Plscr3 (Phospholipid scramblase 3) in Mus musculus [Q9JIZ9]

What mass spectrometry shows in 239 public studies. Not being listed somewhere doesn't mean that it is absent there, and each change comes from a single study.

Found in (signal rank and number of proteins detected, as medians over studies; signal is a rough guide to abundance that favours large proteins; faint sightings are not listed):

kidney glomerulus — no. 950 of 8800 (1 study)
thoracic aorta — no. 970 of 7900 (1 study)
3T3-L1 adipocytes — no. 620 of 3000 (1 study)
Hepa 1-6 cells — no. 1100 of 6100 (2 studies, 610 to 1500)
MEF cells — no. 1200 of 5100 (1 study)
sciatic nerve — no. 1400 of 6400 (5 studies, 1200 to 1700)
calvarial osteoblasts — no. 1200 of 4800 (1 study)
superior mesenteric artery — no. 890 of 2400 (1 study)
hematopoietic progenitor cells — no. 1500 of 6600 (1 study)
EpH4 cells — no. 820 of 1800 (1 study)
cortical astrocytes — no. 1600 of 6500 (1 study)
lymph node fibroblastic reticular cells — no. 1100 of 2800 (1 study)
tenocytes — no. 1600 of 6200 (1 study)
pancreatic cancer cells — no. 1700 of 7100 (1 study)
hepatoma cells — no. 2000 of 8600 (1 study)
cortex — no. 1800 of 6700 (1 study)
C2C12 myotubes — no. 1400 of 3600 (3 studies, 360 to 1400)
gonadal white adipose tissue — no. 730 of 1000 (1 study)
dorsal root ganglion — no. 2000 of 7900 (3 studies, 2000 to 2500)
gonadal white adipocytes — no. 2000 of 7600 (1 study)
pulmonary artery smooth muscle cells — no. 1100 of 2200 (1 study)
lung — no. 1900 of 5700 (17 studies, middle half 1600 to 2800)
aortic root — no. 1300 of 2400 (1 study)
visceral adipose tissue — no. 2100 of 6300 (2 studies, 1800 to 2300)
subcutaneous adipose tissue — no. 2000 of 6200 (2 studies, 2000 to 2100)
primary neurons — no. 2500 of 9200 (1 study)
Hoxb8 progenitor cells — no. 1800 of 4800 (1 study)
mIMCD3 cells — no. 2000 of 5400 (1 study)
liver sinusoidal endothelial cells — no. 2200 of 6500 (1 study)
aorta — no. 1800 of 4600 (2 studies, 1200 to 2400)
circle of Willis — no. 1700 of 4000 (1 study)
brain endothelial cells — no. 2100 of 5500 (3 studies, 1900 to 2400)
cardiac outflow tract — no. 2200 of 6200 (1 study)
GT1-7 cells — no. 1700 of 3700 (1 study)
cardiac endothelial cells — no. 1300 of 2100 (1 study)
glomerulus — no. 2100 of 5200 (4 studies, 1000 to 3000)
KP-1 cells — no. 1700 of 3600 (1 study)
stomach — no. 2600 of 7700 (3 studies, 2200 to 4700)
mesangial cells — no. 1700 of 3500 (1 study)
podocytes — no. 1800 of 3500 (1 study)
embryonic fibroblasts — no. 2400 of 6400 (19 studies, middle half 1700 to 2900)
hypothalamus — no. 2500 of 7100 (3 studies, 1300 to 3400)
small cell lung cancer cells — no. 2300 of 5700 (1 study)
Hoxb8-derived neutrophils — no. 2000 of 3900 (1 study)
muscle stem cells — no. 2400 of 5900 (2 studies, 1800 to 3000)
saliva — no. 1700 of 2700 (1 study)
lung tumor — no. 2400 of 5500 (1 study)
Pfa1 cells — no. 2100 of 4100 (1 study)
gonadal adipose tissue — no. 2600 of 6400 (1 study)
pericytes — no. 2400 of 5000 (1 study)
glomerular endothelial cells — no. 2200 of 4000 (1 study)
liver endothelial cells — no. 2200 of 4100 (1 study)
fibroblasts — no. 3000 of 7900 (1 study)
microglia — no. 2800 of 6500 (6 studies, 850 to 5900)
KPK cells — no. 2100 of 3700 (1 study)
jejunum — no. 3100 of 7600 (2 studies, 1600 to 4700)
spinal cord stem cell cultures — no. 3100 of 7700 (1 study)
skin fibroblasts — no. 2700 of 5400 (1 study)
hippocampal neurons — no. 3100 of 7300 (2 studies, 2200 to 4100)
splenic red pulp macrophages — no. 2900 of 6400 (1 study)
primary myoblasts — no. 2600 of 5000 (2 studies, 1900 to 3300)
AML12 cells — no. 2800 of 5800 (2 studies, 2200 to 3300)
adipose tissue — no. 3000 of 6500 (1 study)
preosteoclasts — no. 2800 of 5600 (1 study)
T-cell blasts — no. 2400 of 4100 (1 study)
peritoneal macrophages — no. 3100 of 6800 (1 study)
hepatocytes — no. 3200 of 7100 (2 studies, 3100 to 3300)
iKras PDAC cells — no. 2700 of 5100 (1 study)
bone marrow-derived macrophages — no. 3000 of 6300 (6 studies, 1100 to 4400)
nucleus pulposus — no. 2500 of 4300 (1 study)
pancreatic cancer organoids — no. 2700 of 5100 (1 study)
cardiomyocytes — no. 2900 of 5800 (2 studies, 2000 to 3800)
reprogrammed hepatocytes — no. 2400 of 3800 (1 study)
left ventricle — no. 2800 of 5100 (2 studies, 2100 to 3600)
subcutaneous white adipose tissue — no. 3100 of 6100 (3 studies, 3000 to 3900)
ovary — no. 3600 of 7900 (1 study)
forebrain — no. 3500 of 7600 (1 study)
paw skin — no. 3400 of 6900 (2 studies, 3200 to 3500)
colon (Mus musculus with Citrobacter rodentium) — no. 2800 of 4700 (1 study)
hippocampus — no. 3300 of 6700 (11 studies, middle half 3100 to 4200)
brown adipose tissue — no. 3200 of 6000 (4 studies, 2500 to 3400)
epididymal white adipose tissue — no. 3200 of 5900 (2 studies, 2400 to 3900)
spinal cord macrophages — no. 3800 of 8400 (1 study)
IMG microglial cells — no. 3600 of 7700 (2 studies, 3200 to 4100)
kidney tubules — no. 3200 of 6100 (2 studies, 2900 to 3500)
corpus callosum — no. 2800 of 4500 (1 study)
NIH-3T3 cells — no. 3200 of 5800 (4 studies, 2100 to 3500)
pancreatic islets — no. 3900 of 8500 (2 studies, 3200 to 4600)
bone marrow — no. 3700 of 7600 (2 studies, 3400 to 4100)
heart — no. 3300 of 5700 (6 studies, 2500 to 4300)
kidney — no. 3600 of 6700 (6 studies, 2200 to 4200)
cortical cultures (Mus musculus with Human alphaherpesvirus 1) — no. 2800 of 4100 (1 study)
cerebral cortex — no. 3500 of 6300 (3 studies, 3000 to 4100)
intestine — no. 3900 of 7800 (2 studies, 3700 to 4200)
embryonic cerebral cortex — no. 3500 of 6200 (2 studies, 3200 to 3800)
CD8 T cells — no. 3800 of 7100 (2 studies, 3700 to 4000)
Neuro-2a cells — no. 4100 of 7200 (2 studies, 3800 to 4400)
blood myeloid cells — no. 3800 of 6000 (1 study)
skeletal muscle — no. 4300 of 7500 (2 studies, 2900 to 5600)
C2C12 cells — no. 3800 of 6100 (2 studies, 3300 to 4300)
retina — no. 4100 of 6700 (2 studies, 3200 to 4900)
liver — no. 4000 of 6500 (7 studies, 3100 to 5900)
cerebellum — no. 4100 of 6900 (1 study)
embryonic stem cells — no. 3800 of 5600 (1 study)
brain — no. 4200 of 6700 (13 studies, middle half 3100 to 4400)
posterior presomitic mesoderm — no. 4600 of 7800 (1 study)
lung fibroblasts — no. 4400 of 7100 (1 study)
colon — no. 4600 of 7500 (5 studies, 1700 to 5500)
thymus — no. 4700 of 7900 (2 studies, 4000 to 5400)
cultured microglia — no. 4400 of 7000 (1 study)
head — no. 4000 of 5800 (1 study)
testis — no. 5200 of 9600 (2 studies, 4500 to 6000)
N9 microglia — no. 4300 of 6300 (1 study)
prefrontal cortex — no. 4200 of 6200 (3 studies, 3200 to 4200)
spleen — no. 4900 of 8200 (6 studies, 2800 to 5700)
NSC-34 cells — no. 4300 of 6300 (1 study)
somites — no. 4900 of 7500 (1 study)
striatum — no. 4800 of 7200 (2 studies, 3600 to 6000)
anterior presomitic mesoderm — no. 4900 of 7500 (1 study)
pancreas — no. 5500 of 7900 (1 study)
thalamus — no. 5900 of 8800 (1 study)

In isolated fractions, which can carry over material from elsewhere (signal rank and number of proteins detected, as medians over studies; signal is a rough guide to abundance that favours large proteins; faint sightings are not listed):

4T1 cells, small extracellular vesicles — no. 60 of 3300 (2 studies, 10 to 110)
brain endothelial cells, extracellular vesicles — no. 400 of 4900 (1 study)
dermal microvascular endothelial cells, extracellular vesicles — no. 330 of 3300 (1 study)
RAW264.7 cells, exosomes — no. 200 of 790 (1 study)
T-cell blasts, exosomes — no. 490 of 3500 (1 study)
TKE2 cells, extracellular vesicles — no. 290 of 1200 (1 study)
small intestinal epithelial cells, membranes — no. 690 of 6400 (1 study)
brain microvessels, microvascular fragments — no. 840 of 9100 (1 study)
dental epithelium, nucleus — no. 440 of 2000 (1 study)
GT1-7 cells, light organelle pellet — no. 680 of 3500 (1 study)
hepatic stellate cells, membranes — no. 800 of 3900 (1 study)
GT1-7 cells, mitochondria — no. 770 of 3400 (1 study)
lung, extracellular vesicles — no. 920 of 3600 (1 study)
brain, extracellular vesicles — no. 970 of 3700 (1 study)
T-cell blasts, T-cell immunological synaptosomes — no. 930 of 3300 (1 study)
bone marrow, membranes — no. 1600 of 8500 (1 study)
lung, nuclear extract — no. 1600 of 7400 (1 study)

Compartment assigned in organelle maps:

plasma membrane (UniProt gives mitochondrion and nucleus) — liver, E14TG2a cells

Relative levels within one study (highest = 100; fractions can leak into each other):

lung 100, thymus 9
lung 100, gonadal adipose tissue 50, spleen 45, subcutaneous white adipose tissue 42, down to large intestine 16
sciatic nerve 100, dorsal root ganglion 48, dorsal spinal cord 29, paw skin 21
fractions of 4T1 cells: small extracellular vesicles 100, motile vesicles 27, large extracellular vesicles 11, blebbisomes 10, down to 2800 g pellet 8

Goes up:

low-quality vs standard-quality feeder layer, medium at 16 h [conditioned medium of lethally irradiated mouse 3T3-J2 fibroblast feeder cells]: 2.8x (n=3)
Lactobacillus reuteri lysate vs untreated, day 8 of differentiation [3T3-L1 adipocytes differentiated in culture]: 1.7x (n=4)
Compound 27 Elovl1 inhibitor (7 days) vs vehicle [membrane fraction of bone marrow cells from INR leukemic mice co-cultured with bone marrow endothelial cells]: 1.8x (n=3)
CYLD-deficient vs wild-type, day 3 of reprogramming [mouse embryonic fibroblasts and early iPSC colonies during reprogramming with Yamanaka factors]: 1.9x (n=3)
Clpp knockout vs control, both with non-targeting siRNA [immortalized mouse embryonic fibroblasts]: quantified only in CLPP KO (n=3)
Rbm20-R636Q homozygous (DCM) vs wild type, both given PBS [hearts of mice]: 1.4x (n=4)
Rbm20 P635L knock-in vs wild type [NP-40 soluble fraction of left ventricles of 14-17 week old mice]: 1.4x (n=6)
Rbm20 R636Q knock-in vs wild type [NP-40 soluble fraction of left ventricles of 14-17 week old mice]: 1.4x (n=6)
high-fat diet-induced obesity vs chow-fed control [inguinal white adipose tissue of adult male C57BL/6J mice]: 2.3x (n=5)
poly(I:C) (10 µg/ml, 24 h) vs untrained [macrophages differentiated in culture from mouse Hoxb8 progenitors with M-CSF]: 2x (n=4)
postnatal day 10 vs day 5 [oocytes isolated from mouse ovaries]: 4.3x (n=6)
LPS vs untreated, in ROSA control knockout cells [RAW264.7-Dox-Cas9 mouse macrophage cells with Cas9 induced by doxycycline]: 2.3x (n=3)

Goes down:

Myc knockout vs control [splenic follicular B cells from mice, sorted and activated in culture with anti-IgM and IL-4 for 24 h]: 2x (n=3)
obese vs lean mice, SEC-isolated AdEVs [adipocyte-derived extracellular vesicles from epididymal white adipose tissue of male C57BL/6J mice, isolated by size-exclusion chromatography]: 2.6x (n=4)
sorafenib vs DMSO [C2C12 mouse myotubes]: 1.6x (n=3)
day 3 vs day 0 of reprogramming, CYLD-deficient [mouse embryonic fibroblasts and early iPSC colonies during reprogramming with Yamanaka factors]: 1.6x (n=3)
Lonp1 siRNA knockdown vs non-targeting siRNA, both in Clpp knockout cells [immortalized mouse embryonic fibroblasts]: quantified only in CLPP KO (n=3)
1.5 mM IMT (48 h) vs untreated control [mouse embryonic fibroblasts]: 1.8x (n=4)
Kdm5b knockout pool vs wild type, both with 50 mM ethanol for 24 h [immortalized adult-derived mouse microglial (IMG) cells]: 1.9x (n=3)
Coxiella burnetii infection vs uninfected [extracellular vesicles from J774 mouse macrophage cultures]: 2.7x
4 weeks vs 1 week of age [kidney of C57BL/6J mice]: 1.5x (n=10)
APP NL-G-F knock-in vs wild type, 12 months old [CD11b-positive microglia isolated from cerebrum of mice]: 2.1x (n=3)
4 weeks vs 1 week of age [spleen of C57BL/6J mice]: 2x (n=10)
smooth muscle-specific LRP1 knockout vs wild type [superior mesenteric artery of 14-week-old mice]: quantified only in wild type (n=4)
high-fat diet vs control diet [visceral white adipose tissue of adult male C57BL/6 mice]: 1.5x (n=6)

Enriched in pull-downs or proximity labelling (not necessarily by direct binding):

astrocyte TurboID pull-down vs tdTomato control pull-down, both LPS-injected [streptavidin pull-downs of biotinylated proteins from cortex of adult mice with astrocyte-specific AAV expression]: 5.3x (n=3)
C15-TurboID proximity labeling vs 802-TurboID control [streptavidin pull-downs from mouse cells expressing ectromelia virus C15 protein constructs]: quantified only in Turbo-C15 (n=5)
10 µM sterculic acid vs vehicle, both after 100 ng/mL LPS for 24 h [streptavidin pull-downs of biotin-tetrazine clicked proteins from mouse DC2.4 dendritic cells]: quantified only in sterculic acid + LPS (n=3)
LysoTag lysosome IP vs mock IP [anti-HA pull-downs from homozygous VPS35 D620N knock-in mouse embryonic fibroblasts]: 4.7x (n=6)
with biotin-phenol vs without biotin-phenol, wild-type TBK1 [streptavidin pull-downs of protease-protected autophagosome content from APEX2-LC3B-expressing mouse embryonic fibroblasts]: 3.8x (n=4, technical repeats)
PSD95 intrabody-TurboID vs control TurboID, wild-type mice, 1 month [biotinylated proteins captured from hippocampal CA1 pyramidal neurons of mice]: 3.1x (n=4)
PSD95-TurboID in stratum oriens vs control TurboID [biotinylated proteins captured from hippocampal CA1 of mice]: 3.1x (n=4)
PSD95-TurboID in stratum radiatum vs control TurboID [biotinylated proteins captured from hippocampal CA1 of mice]: 4.2x (n=4)
PSD95 intrabody-TurboID vs control TurboID [biotinylated proteins captured from hippocampal CA1 pyramidal neurons of mice]: 2.7x (n=4)
hydroxylamine-treated vs no-hydroxylamine control, untreated cells [acyl-biotin exchange pull-downs from immortalized mouse bone marrow-derived macrophages]: quantified only in untreated HA+ (n=3)
hydroxylamine-treated vs no-hydroxylamine control, LPS-stimulated cells [acyl-biotin exchange pull-downs from immortalized mouse bone marrow-derived macrophages]: 19x (n=3)
TMEM192-3xHA anti-HA LysoIP vs untagged background, cells without human APOE [anti-HA lysosome immunoprecipitates from mouse Neuro-2a neuroblastoma cells]: 17x (n=3)
TMEM192-3xHA anti-HA LysoIP vs untagged background, cells expressing human APOE3 [anti-HA lysosome immunoprecipitates from mouse Neuro-2a neuroblastoma cells]: 11x (n=3)
TMEM192-3xHA anti-HA LysoIP vs untagged background, cells expressing human APOE4 [anti-HA lysosome immunoprecipitates from mouse Neuro-2a neuroblastoma cells]: 17x (n=3)
ZDHHC20 Y181G vs wild-type ZDHHC20, both with C18-Bz palmitate probe [probe-labelled protein pull-downs from mouse PDA530 Met pancreatic cancer cells overexpressing ZDHHC20]: quantified only in Y181G ZDHHC20 (n=4)

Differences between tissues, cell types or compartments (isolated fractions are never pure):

big EVs vs small EVs [Mus musculus 4T1 cells]: 2.7x lower (n=3)
MoVes vs small EVs [extracellular vesicles from mouse 4T1 breast cancer cells]: 3.1x lower (n=3)
MoVes vs large EVs [extracellular vesicles from mouse 4T1 breast cancer cells]: 2.2x higher (n=3)
brain capillary fraction vs whole brain lysate [Mus musculus]: 2.8x higher (n=4)
isolated brain endothelial cells vs full brain tissue [Mus musculus]: 2.6x higher (n=4)
dorsal spinal cord vs dorsal root ganglia [Mus musculus]: 1.6x lower (n=6)
kidney vs liver, ZT10 [Mus musculus nuclear extract]: 2.1x higher (n=3)
lung vs liver, ZT7 [Mus musculus nuclear extract]: 20x higher (n=3)
lung vs liver, ZT10 [Mus musculus nuclear extract]: 13x higher (n=3)
TIS vs parental cell lysate [Mus musculus T-cell blasts]: 8.7x higher (n=3)
exosomes vs parental cell lysate [Mus musculus T-cell blasts]: 8.5x higher (n=3)
TIS vs parental cell lysate [Mus musculus T-cell blasts]: 6.4x higher (n=3)
exosomes vs parental cell lysate [Mus musculus T-cell blasts]: 27x higher (n=3)